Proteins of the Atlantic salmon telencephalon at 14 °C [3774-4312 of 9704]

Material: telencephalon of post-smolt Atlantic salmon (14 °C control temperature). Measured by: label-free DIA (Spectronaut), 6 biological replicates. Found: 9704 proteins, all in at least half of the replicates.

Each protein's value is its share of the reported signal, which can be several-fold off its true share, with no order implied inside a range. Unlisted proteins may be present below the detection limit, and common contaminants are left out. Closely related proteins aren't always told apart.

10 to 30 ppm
7B2, Neuroendocrine protein 7B2
aadat, Kynurenine/alpha-aminoadipate aminotransferase, mitochondrial
abhea, Abhydrolase domain-containing protein 14A isoform X1
acl6b, Actin-like protein 6B isoform X1
adap1, Arf-GAP with dual PH domain-containing protein 1 isoform X1
AFP4, Type-4 ice-structuring protein LS-12
AGM1, Phosphoacetylglucosamine mutase
akap12, A-kinase anchor protein 12 isoform X1
akap9, A-kinase anchor protein 9 isoform X1
amdhd2, N-acetylglucosamine-6-phosphate deacetylase
ANGT, Angiotensinogen
antithrombin, Antithrombin
AP3S1, AP-3 complex subunit sigma-1
apba1, Amyloid beta A4 precursor protein-binding family A member 1 isoform X1
aplp2, Amyloid-like protein 2 isoform X1
arfgef3, Brefeldin A-inhibited guanine nucleotide-exchange protein 3 isoform X1
arl15, ADP-ribosylation factor-like protein 15 isoform X1
arpin, Arpin
bag5, BAG family molecular chaperone regulator 5 isoform X1
BCS1, Mitochondrial chaperone BCS1
BOLA1, BolA-like protein 1
BPI, Bactericidal permeability-increasing protein
BR44L, Mitochondrial pyruvate carrier
bre, BRISC and BRCA1-A complex member 2
CA163, Hcp beta-lactamase-like protein C1orf163 homolog
calua, Calumenin-A
cask, Peripheral plasma membrane protein CASK isoform X1
CBR4, Carbonyl reductase 4
cbx1, Chromobox protein homolog 1 isoform X1
ccd92, Coiled-coil domain-containing protein 92 isoform X1
ccdc28a, Coiled-coil domain-containing protein 28A
CCS, Superoxide dismutase copper chaperone
Cdk5rap3, CDK5 regulatory subunit associated protein 3
CHCH6, Coiled-coil-helix-coiled-coil-helix domain-containing protein 6
ciapin1-A, Anamorsin-A
CNN2, Calponin
cnot2, CCR4-NOT transcription complex subunit 2 isoform X1
COMD4, COMM domain-containing protein 4
COMDA, COMM domain-containing protein 10
CPLX1, Complexin-1
CRP, Pentraxin family member
csnk2a2, Casein kinase II subunit alpha' isoform X1
cssa25h2orf47, M-AAA protease-interacting protein 1, mitochondrial
CT027, C20orf27
cttnbp2, Cortactin-binding protein 2
cul2, Cullin-2 isoform X1
dcc, Netrin receptor DCC isoform X1
dead, Nuclear pore complex protein Nup93
DERL1, Derlin
DGOD, L-fuconate dehydratase
dhrs7b, Dehydrogenase/reductase SDR family member 7B isoform X2
dis3l2, DIS3-like exonuclease 2
dnah2, dynein heavy chain 2, axonemal
dnajc2, DnaJ homolog subfamily C member 2
dolpp1, Dolichyldiphosphatase
draxin-B, Draxin-B
dut, Deoxyuridine 5'-triphosphate nucleotidohydrolase
eno4, Enolase 4
ERH, Enhancer of rudimentary homolog
EXOC5, Exocyst complex component 5
F108B, Abhydrolase domain-containing protein FAM108B1
fam107a, Protein FAM107A isoform X1
fam151b, Protein FAM151B isoform X1
FEL, Fish-egg lectin
fgf12, Fibroblast growth factor
FRIH, Ferritin
galm, Aldose 1-epimerase
ganab, Neutral alpha-glucosidase AB isoform X1
gba2, Non-lysosomal glucosylceramidase
GLPK3, glycerol kinase
gmppb, mannose-1-phosphate guanylyltransferase
golga7b, Golgin subfamily A member 7B isoform X1
hectd3, E3 ubiquitin-protein ligase HECTD3 isoform X1
HEM6, coproporphyrinogen oxidase
HNMT, Histamine N-methyltransferase
hnrll, Heterogeneous nuclear ribonucleoprotein L-like isoform X1
hypk, Huntingtin-interacting protein K
IF1AX, Eukaryotic translation initiation factor 4C
if3ei, Eukaryotic translation initiation factor 3 subunit L
itgav, Integrin alpha-V
ITPA, Inosine triphosphate pyrophosphatase
K1143, K1143 protein
LCMT1, Leucine carboxyl methyltransferase 1
LOC100194731, Amine oxidase
LOC100196662, Serine (Or cysteine) proteinase inhibitor clade E, nexin, plasminogen activator inhibitor type 1-like
LOC100196681, Far upstream element-binding protein 3 isoform X1
LOC100286407, Alkaline phosphatase
LOC100286412, Laminin subunit beta-1
LOC100380627, Neuronal pentraxin-1
LOC100380640, Glycylpeptide N-tetradecanoyltransferase
LOC100380699, Pre-mRNA-processing-splicing factor 8
LOC100380720, F-actin-capping protein subunit alpha
LOC100380721, Mitofusin-1 isoform X1
LOC100380859, Anion exchange protein
LOC100380865, Lysine--tRNA ligase
LOC106560349, Cadherin-2-like
LOC106560839, Breast cancer anti-estrogen resistance protein 1-like isoform X1
LOC106560895, Peroxisomal trans-2-enoyl-CoA reductase
LOC106560901, vesicle-fusing ATPase
LOC106560993, Transporter
LOC106561056, Ras-related protein Rab-19-like
LOC106561324, non-specific serine/threonine protein kinase
LOC106561556, Testin
LOC106561606, Cytoskeleton-associated protein 5-like isoform X1
LOC106561658, Probable 2-oxoglutarate dehydrogenase E1 component DHKTD1, mitochondrial
LOC106561696, Potassium voltage-gated channel subfamily D member 2-like
LOC106561714, Caprin-1-like isoform X1
LOC106561943, Protein kinase C and casein kinase II substrate protein 3-like
LOC106561978, NEDD8-activating enzyme E1 regulatory subunit
LOC106562040, Neural-cadherin-like isoform X1
LOC106562089, Copine-7-like isoform X1
LOC106562223, small monomeric GTPase
LOC106562346, La-related protein 6-like
LOC106562358, Heterogeneous nuclear ribonucleoprotein D-like
LOC106562413, Talin-2-like
LOC106562436, Unconventional myosin-Va-like
LOC106562477, Unconventional myosin-Va-like isoform X1
LOC106562638, ATP-dependent Clp protease ATP-binding subunit clpX-like, mitochondrial
LOC106562715, Lamin-L(III)-like isoform X2
LOC106562976, Disabled homolog 2-interacting protein-like isoform X1
LOC106563032, Synaptic vesicle glycoprotein 2C-like
LOC106563179
LOC106563328, Ankyrin-1-like isoform X1
LOC106563430, non-specific serine/threonine protein kinase
LOC106563584, Ribosomal protein S6 kinase
LOC106563747, LMBR1 domain-containing protein 2-B-like
LOC106563781, Protein furry homolog
LOC106563851, Sister chromatid cohesion protein PDS5 homolog B-like
LOC106563898, Exocyst complex component 6-like
LOC106563943, Metabotropic glutamate receptor 5-like
LOC106564132, Lysosomal alpha-glucosidase-like
LOC106564271, Histone-arginine methyltransferase CARM1
LOC106564343, protein-serine/threonine phosphatase
LOC106564349, Pyrroline-5-carboxylate reductase
LOC106564608, Centrosomal protein of 170 kDa-like
LOC106564680, Uncharacterized protein C16orf45 homolog isoform X1
LOC106564745, Probable G-protein coupled receptor 179 isoform X1
LOC106564809, Phosphofurin acidic cluster sorting protein 2-like isoform X1
LOC106564872, Sorting nexin-24-like isoform X1
LOC106564950, CDGSH iron-sulfur domain-containing protein 3, mitochondrial-like
LOC106565008, Calpain-1 catalytic subunit-like
LOC106565009, Calpain-2 catalytic subunit-like
LOC106565161, Inter-alpha-trypsin inhibitor heavy chain H3-like isoform X1
LOC106565177, Voltage-dependent calcium channel subunit alpha-2/delta-2-like
LOC106565194, Neuroendocrine convertase 1
LOC106565324, Guanine nucleotide exchange factor VAV2-like isoform X1
LOC106565449, Arf-GAP with GTPase, ANK repeat and PH domain-containing protein 1-like isoform X1
LOC106565469, Extended synaptotagmin-1-like
LOC106565545, Protein kinase C
LOC106565634, Nuclear ubiquitous casein and cyclin-dependent kinase substrate 1-like isoform X1
LOC106565671, AMP deaminase
LOC106565753, ADP-ribosylation factor-like protein 8B
LOC106565755, CaM kinase-like vesicle-associated protein
LOC106565841, Membrane-associated guanylate kinase, WW and PDZ domain-containing protein 1-like isoform X1
LOC106565868, Rap1 GTPase-activating protein 1-like isoform X1
LOC106566022, Synaptotagmin
LOC106566299, ER membrane protein complex subunit 1
LOC106566663, NACHT, LRR and PYD domains-containing protein 3-like isoform X1
LOC106566795, Oxysterol-binding protein
LOC106566824, Protein-L-isoaspartate O-methyltransferase domain-containing protein 2-like isoform X1
LOC106566890, Plexin-A1-like isoform X1
LOC106566970, Eukaryotic translation initiation factor 4B-like isoform X1
LOC106567029, Structural maintenance of chromosomes protein
LOC106567088, SAP domain-containing ribonucleoprotein-like isoform X2
LOC106567092, Ganglioside-induced differentiation-associated protein 1-like 1
LOC106567155, Membrane cofactor protein-like isoform X1
LOC106567242, WD repeat-containing protein 13-like
LOC106567533, Protein transport protein Sec24A-like
LOC106567535, Phosphatidylinositol-binding clathrin assembly protein-like isoform X1
LOC106567552, CAP-Gly domain-containing linker protein 2-like isoform X1
LOC106567830, Tubulin polymerization-promoting protein family member 3-like
LOC106567917, Non-histone chromosomal protein HMG-14-like
LOC106568029, 60S ribosomal protein L36a-like
LOC106568201, Coronin
LOC106568618, Poly(U)-binding-splicing factor PUF60-like
LOC106568636, Mammalian ependymin-related protein 1-like
LOC106568667, Laminin subunit gamma-3-like
LOC106568699, ATP-dependent zinc metalloprotease YME1L1-like isoform X1
LOC106568892, ATP-binding cassette sub-family D member 3-like isoform X1
LOC106568935, Calsyntenin-2-like isoform X1
LOC106569088, Transporter
LOC106569180, Oxysterol-binding protein
LOC106569582, Succinate dehydrogenase cytochrome b560 subunit, mitochondrial
LOC106569653, Receptor-type tyrosine-protein phosphatase F-like
LOC106569671, WD repeat-containing protein 47-like
LOC106569690, Calcium-binding mitochondrial carrier protein SCaMC-1-like
LOC106569799, WD repeat-containing protein 48
LOC106570060, exo-alpha-sialidase
LOC106570084, DnaJ homolog subfamily C member 8-like
LOC106570363, Enhancer of filamentation 1-like
LOC106570366, Glutathione S-transferase A-like
LOC106570406, Cilia- and flagella-associated protein 20 isoform X1
LOC106570467, Protein-serine/threonine kinase
LOC106570530, MAGUK p55 subfamily member 6-like isoform X1
LOC106570596, SLIT-ROBO Rho GTPase-activating protein 3-like isoform X2
LOC106570616, Sorting nexin-13-like
LOC106570681, Gamma-aminobutyric acid type B receptor subunit 1-like
LOC106570710, Hippocalcin-like protein 1
LOC106570911, Serum albumin 2-like
LOC106571088, Protein farnesyltransferase subunit beta
LOC106571209, Ectonucleotide pyrophosphatase/phosphodiesterase family member 3-like
LOC106571276, Heterogeneous nuclear ribonucleoprotein Q-like isoform X1
LOC106571427, PH and SEC7 domain-containing protein 3-like isoform X1
LOC106571450, Epoxide hydrolase
LOC106572020, ATPase family AAA domain-containing protein 3-like
LOC106572108, Dolichol-phosphate mannosyltransferase subunit 1
LOC106572400, Probable carboxypeptidase PM20D1.2
LOC106572421, Synaptotagmin
LOC106572530, Diacylglycerol kinase
LOC106572628, Serine/threonine-protein phosphatase
LOC106572876, DnaJ homolog subfamily C member 5-like
LOC106573038, cAMP-dependent protein kinase type II-beta regulatory subunit-like isoform X1
LOC106573225, Spondin-1
LOC106573701, Malonyl-CoA decarboxylase, mitochondrial-like
LOC106573861, Serine/arginine-rich splicing factor 11-like
LOC106574016, Acyl-coenzyme A thioesterase 11-like isoform X1
LOC106574229, Plakophilin-4-like isoform X1
LOC106574251, Cytochrome P450 20A1-like
LOC106574399, Anion exchange protein
LOC106574967, Regucalcin
LOC106575295, Anion exchange protein
LOC106575483, Paralemmin-1-like
LOC106575925, BTB/POZ domain-containing protein KCTD12-like
LOC106576077, Single-stranded DNA-binding protein, mitochondrial-like isoform X1
LOC106576188, Calcium/calmodulin-dependent protein kinase type 1D-like isoform X1
LOC106576295, Methionine aminopeptidase 2
LOC106576312, Protein phosphatase 1 regulatory subunit 12A-like isoform X1
LOC106576394, Anoctamin
LOC106576571, protein-tyrosine-phosphatase
LOC106576598, Plexin-B2-like
LOC106576863, Stress-activated protein kinase JNK
LOC106577179, Janus kinase and microtubule-interacting protein 3-like isoform X1
LOC106577193, Calcium-activated potassium channel subunit alpha-1
LOC106577229, Catechol O-methyltransferase domain-containing protein 1-like
LOC106577249, Cell division cycle and apoptosis regulator protein 1-like isoform X1
LOC106577478, Mitochondrial import receptor subunit TOM40 homolog
LOC106577505, Apolipoprotein A-IV-like
LOC106577530, RNA-binding protein 4.1-like isoform X1
LOC106577549, Sex hormone-binding globulin-like
LOC106578501, Dihydropyrimidine dehydrogenase
LOC106578756, Calpain-2 catalytic subunit-like
LOC106579239, SH3 and multiple ankyrin repeat domains protein 1-like isoform X1
LOC106579262, Angiotensin-converting enzyme
LOC106579296, Rho GTPase-activating protein 44-like isoform X1
LOC106579341, SRC kinase signaling inhibitor 1-like isoform X1
LOC106579535, Armadillo repeat-containing protein 1
LOC106579549, alanine transaminase
LOC106579827, Nitric oxide synthase, brain-like
LOC106579970, Nascent polypeptide-associated complex subunit alpha, muscle-specific form-like
LOC106580072, Hibernation-specific plasma protein HP-55-like
LOC106580118, Serine/threonine-protein kinase Chk2-like isoform X1
LOC106580180, Transmembrane emp24 domain-containing protein 7-like
LOC106580333, Oxysterol-binding protein
LOC106580666, Endothelin-converting enzyme 2-like isoform X1
LOC106580763, Mitochondrial import inner membrane translocase subunit TIM50
LOC106580781, Polymerase delta-interacting protein 2-like isoform X1
LOC106580830, Numb-like protein isoform X1
LOC106580848, Sodium/calcium exchanger 2-like
LOC106580918, Mitochondrial fission factor
LOC106580974, Spartin-like isoform X1
LOC106581043, Apoptosis-inducing factor 3-like isoform X1
LOC106581047, Lissencephaly-1 homolog
LOC106581331, von Willebrand factor A domain-containing protein 5A-like isoform X1
LOC106581384, Stromal interaction molecule 1-like isoform X1
LOC106581831, non-specific serine/threonine protein kinase
LOC106581894, Ras/Rap GTPase-activating protein SynGAP-like isoform X1
LOC106581974, Lysosome-associated membrane glycoprotein 1-like
LOC106581996, Type I inositol 3,4-bisphosphate 4-phosphatase-like
LOC106582031, Inosine-uridine preferring nucleoside hydrolase-like isoform X1
LOC106582132, ATP-dependent (S)-NAD(P)H-hydrate dehydratase
LOC106582178, Islet cell autoantigen 1-like
LOC106582242, Interferon-induced guanylate-binding protein 1-like
LOC106582260, DnaJ homolog subfamily C member 10
LOC106582264, Phosphodiesterase
LOC106582298, Ankyrin repeat and MYND domain-containing protein 2-like
LOC106582526, Fibronectin
LOC106582625, Charged multivesicular body protein 4b-like
LOC106582665, Dynactin subunit 2 isoform X1
LOC106582678, Vesicular inhibitory amino acid transporter-like
LOC106582837, Dolichyl-diphosphooligosaccharide--protein glycosyltransferase subunit 2
LOC106583137, Liprin-alpha-4-like isoform X1
LOC106583321, RNA-binding protein Musashi homolog 1-like isoform X1
LOC106583718, Coiled-coil domain-containing protein 51-like
LOC106583876, Serine/threonine-protein kinase BRSK2-like isoform X1
LOC106584033, Adenylate kinase 4, mitochondrial
LOC106584134, Leucine-rich repeat-containing protein 16B-like isoform X1
LOC106584303, Kininogen
LOC106584394, Fibronectin type III and SPRY domain-containing protein 1 isoform X1
LOC106584593, protein-tyrosine-phosphatase
LOC106585048, Septin
LOC106585088, Serine/threonine-protein phosphatase PGAM5, mitochondrial-like isoform X1
LOC106585136, VIP36-like protein isoform X1
LOC106585263, Proactivator polypeptide-like
LOC106585386, 28S ribosomal protein S30, mitochondrial-like
LOC106585394, Glycine cleavage system P protein
LOC106585689, Guanine nucleotide-binding protein G(Q) subunit alpha
LOC106585713, Cytoplasmic phosphatidylinositol transfer protein 1-like isoform X1
LOC106585818, COMM domain-containing protein 1
LOC106585918, Amino acid transporter
LOC106586321, Kinesin-like protein
LOC106586352, Inactive phospholipase C-like protein 1
LOC106586424, Translin
LOC106586831, Diacylglycerol kinase
LOC106586953, Mitochondrial glycine transporter
LOC106586961, X-ray repair cross-complementing protein 5
LOC106587191, Ubiquitin carboxyl-terminal hydrolase 47
LOC106587291, Phosphorylase b kinase regulatory subunit
LOC106587417, protein kinase C
LOC106587553, Tyrosine-protein kinase
LOC106587560, La-related protein 6-like
LOC106587690, Vacuolar protein sorting-associated protein 33B isoform X1
LOC106588336, Vacuolar protein sorting-associated protein 45-like
LOC106588347, Protein AF1q
LOC106588417, [tau protein] kinase
LOC106588454, Adaptin ear-binding coat-associated protein 1-like
LOC106588694, tRNA (cytosine(34)-C(5))-methyltransferase
LOC106588814, Phosphoprotein associated with glycosphingolipid-enriched microdomains 1-like
LOC106588873, Insulin-like growth factor 2 mRNA-binding protein 3
LOC106588876, Transmembrane channel-like protein
LOC106588930, Glutamate receptor ionotropic, NMDA 2B-like
LOC106589006, RNA binding protein fox-1 homolog 2-like
LOC106589016, MAP7 domain-containing protein 1-like isoform X1
LOC106589159, CUB and sushi domain-containing protein 2-like
LOC106589408, DNA-directed RNA polymerase II subunit 1-like isoform X1
LOC106589450, Protein mono-ADP-ribosyltransferase PARP9 isoform X1
LOC106589492, Growth arrest-specific protein 7-like isoform X1
LOC106589699, Ras-related protein Rab-3
LOC106589745, Endoplasmic reticulum lectin
LOC106589831, Serine protease HTRA2, mitochondrial-like isoform X1
LOC106590090, Neuritin
LOC106590181, Gamma-adducin-like isoform X1
LOC106590251, protein disulfide-isomerase
LOC106590485, Acyl-coenzyme A thioesterase 9, mitochondrial-like isoform X1
LOC106590610, T-complex protein 1 subunit epsilon
LOC106590882, Protocadherin alpha-C2-like isoform X1
LOC106591053, Microfibril-associated glycoprotein 4-like isoform X1
LOC106591060, Ankyrin-2-like
LOC106591320, epsin-2-like
LOC106591349, Tensin-like isoform X1
LOC106591555, Exportin-1-like
LOC106591988, Kinesin-associated protein 3-like isoform X1
LOC106592053, Venom factor-like
LOC106592054, Cartilage acidic protein 1-like
LOC106592130, N-acyl-phosphatidylethanolamine-hydrolyzing phospholipase D-like isoform X1
LOC106592297, G protein-coupled receptor kinase
LOC106592315, Caskin-1-like
LOC106592975, Histone-arginine methyltransferase CARM1
LOC106593151, Uncharacterized protein LOC106593151
LOC106593566, Tripartite motif-containing protein 16-like
LOC106594182, Protocadherin beta-16-like
LOC106594734, FYVE, RhoGEF and PH domain-containing protein 1-like
LOC106595057, Protein furry homolog
LOC106595578, Hsp90 co-chaperone Cdc37
LOC106595628, serine/threonine-protein phosphatase 6 regulatory ankyrin repeat subunit A-like
LOC106595956, Exocyst complex component 6-like
LOC106596215, DNA-directed RNA polymerase subunit
LOC106597499, Endoplasmic reticulum resident protein 44-like
LOC106597800, Mycophenolic acid acyl-glucuronide esterase, mitochondrial-like
LOC106598183, Arf-GAP domain and FG repeat-containing protein 1-like isoform X1
LOC106598202, Mitochondrial fission factor
LOC106599130, Lipid phosphate phosphatase-related protein type 4-like isoform X1
LOC106599297, Exocyst complex component 3-like
LOC106599379, Transporter
LOC106599430, Laminin subunit gamma-1-like
LOC106599513, Neuropilin-1a-like
LOC106599718, Cell division cycle 5-like protein
LOC106599880, Synaptosomal-associated protein 47-like isoform X1
LOC106599988, Splicing factor 3A subunit 2-like
LOC106600278, Apoptotic chromatin condensation inducer in the nucleus-like
LOC106600386, Coatomer subunit alpha
LOC106600642, Phosphatidylinositol transfer protein beta isoform-like isoform X1
LOC106600666, Serine/arginine repetitive matrix protein 2-like
LOC106601115, Pinin
LOC106601269, Proteasome activator complex subunit 3-like
LOC106601304, GTPase IMAP family member 2-like
LOC106601358, Lipid phosphate phosphatase-related protein type 5-like isoform X1
LOC106601502, Growth arrest-specific protein 7-like isoform X1
LOC106601605, RNA helicase
LOC106602025, Epsin-3-like
LOC106602028, Cdc42 effector protein 4-like
LOC106602387, Scrapie-responsive protein 1-like
LOC106602884, Junctional adhesion molecule A
LOC106603001, RNA transcription, translation and transport factor protein
LOC106603082, Spermine synthase-like
LOC106603098, Proteasome subunit beta
LOC106603323, MICOS complex subunit
LOC106603343, Ras-related protein Rab-4
LOC106603397, Serrate RNA effector molecule homolog
LOC106603481, Zinc finger protein 346-like isoform X1
LOC106603515, A-kinase anchor protein 10, mitochondrial-like
LOC106603536, Microtubule-associated protein 6 homolog isoform X1
LOC106603924, Glutamate receptor 1-like isoform X1
LOC106604189, Protocadherin Fat 2-like
LOC106604248, Sterol-4-alpha-carboxylate 3-dehydrogenase, decarboxylating-like
LOC106604511, Electron transfer flavoprotein-ubiquinone oxidoreductase
LOC106604534, Phosphatidylinositide phosphatase SAC2-like isoform X1
LOC106604901, Ras-related protein Rab-33A-like
LOC106604924, Lysine-specific demethylase
LOC106605158, Upstream stimulatory factor 2-like isoform X1
LOC106605295, SE-cephalotoxin-like isoform X1
LOC106605342, SWI/SNF complex subunit SMARCC1-like isoform X1
LOC106605416, Aromatic-L-amino-acid decarboxylase-like
LOC106605985, E3 ubiquitin-protein ligase TRIM39-like isoform X1
LOC106606057, Anoctamin
LOC106606163, 39S ribosomal protein L13, mitochondrial-like
LOC106606432, Metalloproteinase inhibitor 2-like
LOC106606575, Baculoviral IAP repeat-containing protein 6-like isoform X1
LOC106606941, Protein SCO1 homolog, mitochondrial-like isoform X1
LOC106607292, Ras-related protein Rab-5C-like isoform X1
LOC106607314, Contactin-associated protein 1-like
LOC106607566, Pumilio homolog 2-like isoform X1
LOC106608267, Regulator of G-protein signaling 6-like
LOC106608268, Zinc finger FYVE domain-containing protein 1-like
LOC106608304, Acetyl-coenzyme A synthetase
LOC106608355, 28S ribosomal protein S5, mitochondrial-like
LOC106608446, Protein canopy homolog 3-like
LOC106608754, Vigilin-like
LOC106608922, Collagen alpha-5(IV) chain-like isoform X1
LOC106608960, Dynactin subunit 1
LOC106609075, Leucine-rich repeat LGI family member 2-like
LOC106609111, GRAM domain-containing protein 4-like isoform X1
LOC106609146, UPF0606 protein KIAA1549-like
LOC106609628, Protein piccolo-like
LOC106609634, IQ motif and SEC7 domain-containing protein 3-like isoform X1
LOC106609914, Sorbin and SH3 domain-containing protein 2-like
LOC106610186, Lipopolysaccharide-responsive and beige-like anchor protein
LOC106610253, ELMO domain-containing protein 2-like
LOC106610266, General vesicular transport factor p115-like isoform X1
LOC106610670, Protein quaking-A-like isoform X1
LOC106610693, Unconventional myosin-VI
LOC106610766, Phosphatase and actin regulator
LOC106611095, Protein TMED8-like isoform X1
LOC106611200, Serine/threonine-protein kinase
LOC106611206, Sec1 family domain-containing protein 1-like
LOC106611338, Serine/threonine protein phosphatase 2A regulatory subunit
LOC106611695, Solute carrier family 25 member 51-like
LOC106611706, Diacylglycerol kinase
LOC106611741, Disks large homolog 3-like isoform X1
LOC106611807, Vinculin
LOC106612091, Tetratricopeptide repeat protein 9C-like
LOC106612308, FAS-associated factor 2
LOC106612446, NADPH--cytochrome P450 reductase
LOC106612584, E3 ubiquitin-protein ligase
LOC106612633, Transgelin
LOC106612700, Phospholipase D3-like
LOC106612818, Ribosome maturation protein SBDS
LOC106612876, Periostin-like isoform X1
LOC106612967, Kin of IRRE-like protein 3 isoform X1
LOC106613010, Phosphatidylinositol-binding clathrin assembly protein-like isoform X1
LOC106613097, Unconventional myosin-XVIIIa-like isoform X1
LOC106613124, WD repeat and FYVE domain-containing protein 1-like
LOC106613220, PCTP-like protein
LOC106613377, EH domain-containing protein 2-like
LOC106613551, Cytochrome b-c1 complex subunit 6, mitochondrial-like isoform X1
LOC106613631, Ras-related protein Rab-3
LOC106613679, Caytaxin-like isoform X1
LOC106613854, Oxysterol-binding protein
lrrc4c, Leucine-rich repeat-containing protein 4C
lsm12, Lsm12 homolog
LSM8, U6 snRNA-associated Sm-like protein LSm8
LYPL1, palmitoyl-protein hydrolase
map2k1ip1, Mitogen-activated protein kinase kinase 1 interacting protein
mapre1, Microtubule-associated protein RP/EB family member 1
mboat7, Lysophospholipid acyltransferase 7 isoform X1
MKK6, mitogen-activated protein kinase kinase
mrpl40, 39S ribosomal protein L40, mitochondrial isoform X1
mrpl9, 39S ribosomal protein L9, mitochondrial
mrps10, 28S ribosomal protein S10, mitochondrial
mrps11, 28S ribosomal protein S11, mitochondrial isoform X1
msi2h, RNA-binding protein Musashi homolog 2 isoform X1
MSRA, peptide-methionine (S)-S-oxide reductase
MT-ND4, NADH-ubiquinone oxidoreductase chain 4
mthfsd, Methenyltetrahydrofolate synthase domain-containing protein
MTMR6, phosphatidylinositol-3-phosphatase
mvb12b, Multivesicular body subunit 12B isoform X1
nanp, N-acylneuraminate-9-phosphatase
NCCRP-1, F-box only protein 50
ncstn, Nicastrin
NFU1, NFU1 iron-sulfur cluster scaffold homolog, mitochondrial
nhlrc2, NHL repeat-containing protein 2
nkiras1, NF-kappa-B inhibitor-interacting Ras-like protein 1
NOL5, Nucleolar protein 5
pald1, Paladin
PCNP, PEST proteolytic signal-containing nuclear protein
pepe, Alpha-aspartyl dipeptidase isoform X1
PFD3, Prefoldin subunit 3
PKP3, Plakophilin-3
pmge, Bisphosphoglycerate mutase isoform X1
PPA6, Lysophosphatidic acid phosphatase type 6
PPGB, Carboxypeptidase
PPIE, Peptidyl-prolyl cis-trans isomerase E
PPME1, Protein phosphatase methylesterase 1
ppp1r7, Protein phosphatase 1 regulatory (Inhibitor) subunit 7
PRP31, U4/U6 small nuclear ribonucleoprotein Prp31
pum1, Pumilio homolog 1 isoform X1
PURA2, Adenylosuccinate synthetase
PYR5, Uridine 5'-monophosphate synthase
qki, Protein quaking isoform X1
QOR, Quinone oxidoreductase
rabgap1, Rab GTPase-activating protein 1 isoform X1
rae1, mRNA export factor isoform X1
rbm12, RNA-binding protein 12
rcn3, Reticulocalbin-3 isoform X1
RED, Protein Red
RHOB, Rho-related GTP-binding protein RhoB
rhot2, Mitochondrial Rho GTPase
ric8b, Synembryn
RM43, 39S ribosomal protein L43, mitochondrial
RM46, 39S ribosomal protein L46, mitochondrial
rmdn3, Regulator of microtubule dynamics protein 3
RPB2, DNA-directed RNA polymerase subunit beta
RPB3, DNA-directed RNA polymerase II subunit RPB3
rrbp1, Ribosome-binding protein 1 isoform X1
rtn3, Reticulon
RU2B, U2 small nuclear ribonucleoprotein B
rwdd4, RWD domain-containing protein 4 isoform X1
SGTA, Small glutamine-rich tetratricopeptide repeat-containing protein A
SLAF7, SLAM family member 7
sltm, SAFB-like transcription modulator
snta1, Alpha-1-syntrophin
SPCS1, Signal peptidase complex subunit 1
stx12, Syntaxin-12 isoform X2
stx16, Syntaxin-16 isoform X1
syt3, Synaptotagmin-3
TIM13, Mitochondrial import inner membrane translocase subunit
TIM23, Mitochondrial import inner membrane translocase subunit TIM23
trappc11, Trafficking protein particle complex subunit 11
TTC15, Tetratricopeptide repeat protein 15
TXND1, Thioredoxin domain-containing protein 1
uap1l1, UDP-N-acetylhexosamine pyrophosphorylase-like protein 1 isoform X1
uba3, NEDD8-activating enzyme E1 catalytic subunit
UBL5, Ubiquitin-like protein 5
ULA1, NEDD8-activating enzyme E1 regulatory subunit
V26BB, Vacuolar protein sorting-associated protein 26B-B
vamp7, Vesicle-associated membrane protein 7
vcan, Versican core protein
wdr41, WD repeat-containing protein 41 isoform X1
xpo7, Exportin-7 isoform X1
YK002, Fibronectin type-III domain-containing protein UNQ728/PRO1410 homolog